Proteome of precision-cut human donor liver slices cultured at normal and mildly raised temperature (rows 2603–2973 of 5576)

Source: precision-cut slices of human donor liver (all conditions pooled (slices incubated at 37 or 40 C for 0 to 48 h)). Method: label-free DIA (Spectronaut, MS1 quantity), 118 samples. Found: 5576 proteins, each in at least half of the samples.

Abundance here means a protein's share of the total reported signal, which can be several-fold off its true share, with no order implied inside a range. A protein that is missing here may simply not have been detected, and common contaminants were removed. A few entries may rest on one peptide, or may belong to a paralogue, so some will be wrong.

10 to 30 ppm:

* ABHD11
* ABHD12
* ABHD5
* ABLIM3
* ACBD3
* ACTR10
* ADNP
* ADRM1
* ADSS1
* AEBP1
* AGFG2
* AGMO
* AKT2
* ALG11
* ALYREF
* ANP32E
* AP3M1
* APOC4
* AQP9
* ARMC1
* ARMC10
* ARRB1
* ATE1
* ATP1B3
* ATP2B4
* ATP5PF
* ATR
* BAG2
* BAIAP2L1
* BCAP29
* BOK
* BOLA2
* BPNT2
* BRI3BP
* BTF3
* BTF3L4
* C19orf12
* C1QB
* C4BPB
* C8G
* CAMP
* CAMTA1
* CARD19
* CASP6
* CAST
* CCAR1
* CCDC134
* CCDC22
* CCDC25
* CD40
* CD5L
* CELF1
* CHCHD5
* CHCHD7
* CHID1
* CHMP3
* CHMP6
* CHP1
* CIDEB
* CLIC2
* CLPP
* CMC1
* CMC2
* COBLL1
* COG7
* COL1A1
* COPS4
* CPD
* CRELD1
* CRELD2
* CROT
* CRTAP
* CSNK1A1
* CSNK2B
* CSTF3
* CTNNA2
* CTNNBL1
* CUX1
* CYP39A1
* DAG1
* DCAF11
* DCAKD
* DCPS
* DCTD
* DDX18
* DDX21
* DDX42
* DDX46
* DGLUCY
* DGUOK
* DHRSX
* DMXL1
* DNAJA3
* DNAJB12
* DNAJC5
* DNAJC8
* DPYSL3
* DUSP3
* ECE1
* ECPAS
* EEFSEC
* EMC3
* EMD
* EPB42
* ERBB2
* ERLEC1
* ERMP1
* FAM136A
* FAM151A
* FAM98B
* FCN2
* FKBP15
* FMC1
* FMO2
* FMO6P
* GAR1
* GBF1
* GIMAP4
* GIPC1
* GIPC2
* GLRX5
* GLYR1
* GM2A
* GMPS
* GNAO1
* GNL1
* GNPAT
* GOLGA5
* GOLGB1
* GOLPH3
* GOLT1B
* GOSR2
* GPC6
* GPR155
* GRAMD4
* GRN
* GRSF1
* GSTM5
* GTF2I
* H1-2
* HBS1L
* HCCS
* HDAC1
* HIP1R
* HKDC1
* HMGA1
* HMX3
* HOOK1
* HUWE1
* IFI16
* INHBE
* INPP1
* INPP5K
* INTS13
* IPO4
* ITPR3
* KCNJ14
* KGD4
* KIAA1217
* KIF5B
* KPNA6
* LANCL2
* LDAH
* LGALS9
* LIPC
* LMF1
* LMO7
* LPA
* LPGAT1
* LPP
* LRRC40
* MAPK14
* MAPK3
* MAPRE2
* MARS2
* MASP2
* MCUR1
* MECR
* METAP1
* MKRN2
* MMACHC
* MNDA
* MOB1A
* MPZL1
* MRPL3
* MRPL37
* MRPL49
* MRPL9
* MRPS17
* MRPS18B
* MRPS22
* MRPS7
* MRTO4
* MTM1
* MTPN
* MYL6
* MYL9
* MYO1D
* MYO6
* NAGA
* NAGLU
* NARS2
* NAXE
* NCKAP1
* NCOA5
* NDST2
* NDUFA1
* NDUFAF4
* NFIC
* NHLRC1
* NID1
* NIF3L1
* NLE1
* NMNAT1
* NRP1
* NT5DC3
* NUBP2
* NUDT19
* NUDT9
* NUP155
* OIT3
* OR6C74
* OS9
* OSBPL9
* OXSR1
* PAFAH1B2
* PAFAH2
* PALM3
* PBXIP1
* PCDHGA11
* PDCD10
* PDCD5
* PDXDC1
* PDZD2
* PEX11A
* PFAS
* PI4K2A
* PIN1
* PIPSL
* PITPNA
* PKP2
* PLOD3
* PNPT1
* PPBP
* PPID
* PPIL3
* PPM1B
* PRKAB1
* PRKAR1B
* PROC
* PRPF6
* PRPSAP2
* PRRC1
* PSMB10
* PTP4A1
* PTPN6
* PTPRC
* PTTG1IP
* PURA
* PVR
* PYCR3
* QPCTL
* RANBP2
* RBM25
* RBM3
* RCC1
* RETREG3
* RFT1
* RFTN1
* RNF213
* ROCK2
* RPS6KA3
* RSL1D1
* RTKN
* RTN4IP1
* S100A12
* S100A16
* S100A4
* SAP18
* SCAMP3
* SCFD2
* SEC14L4
* SEC16A
* SEC16B
* SEC22A
* SEH1L
* SEPHS1
* SERPINA10
* SF1
* SF3A2
* SFT2D3
* SHPK
* SHTN1
* SIRT3
* SKIC2
* SLC1A1
* SLC25A24
* SLC25A42
* SLC25A46
* SLC38A7
* SLC6A1
* SLC6A6
* SMARCC2
* SMC2
* SMU1
* SNAP29
* SNRNP40
* SNRPC
* SNX17
* SNX27
* SOAT1
* SORBS1
* SPG7
* SRSF5
* ST3GAL6
* STAB1
* STAU1
* STK24
* STX18
* STXBP2
* SVIL
* SYVN1
* TAP2
* TAPBPL
* TBC1D15
* TBC1D22A
* TBC1D9B
* TBCB
* TES
* THYN1
* TIMMDC1
* TINAGL1
* TMEM135
* TMEM176B
* TMEM41B
* TMOD3
* TMTC3
* TMX3
* TNFAIP2
* TNS1
* TP53I3
* TPRKB
* TRABD
* TSPAN14
* TSPAN6
* TXLNA
* UBA2
* UBA3
* UBE2I
* UBE2J1
* UBE2L6
* UBE2V2
* UFC1
* UNC45A
* UNG
* UQCC1
* USP15
* UTP25
* UTRN
* VAMP7
* VAV2
* VIL1
* VMP1
* VPS13A
* VPS25
* VPS26A
* VPS28
* WASHC5
* WDFY1
* YKT6
* ZNF468